# alg13, UDP-N-acetylglucosamine transferase subunit alg13, Schizosaccharomyces pombe

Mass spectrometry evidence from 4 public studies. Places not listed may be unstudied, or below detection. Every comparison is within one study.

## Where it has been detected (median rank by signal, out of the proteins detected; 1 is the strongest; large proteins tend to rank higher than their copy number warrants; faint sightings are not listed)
- cultured cells | no. 2200 of 3600 (1 study)

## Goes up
- thiamine (5 h, slp1 repression) vs 0 h [fission yeast p41-nmt1:slp1 cells grown in EMM]: quantified only in 5 h thiamine (n=4)
- thiamine (6 h, slp1 repression) vs 0 h [fission yeast p41-nmt1:slp1 cells grown in EMM]: quantified only in 6 h thiamine (n=4)
- phosphate-free medium for 8 h vs before starvation [Schizosaccharomyces pombe whole-cell lysates]: 1.4-fold
- phosphate-free medium for 12 h vs before starvation [Schizosaccharomyces pombe whole-cell lysates]: 1.5-fold
- phosphate-free medium for 24 h vs before starvation [Schizosaccharomyces pombe whole-cell lysates]: 1.4-fold
- phosphate starvation for 12 h vs phosphate-replete medium [culture medium of Schizosaccharomyces pombe cells grown in defined synthetic medium for 12 h]: 3.7-fold (n=3)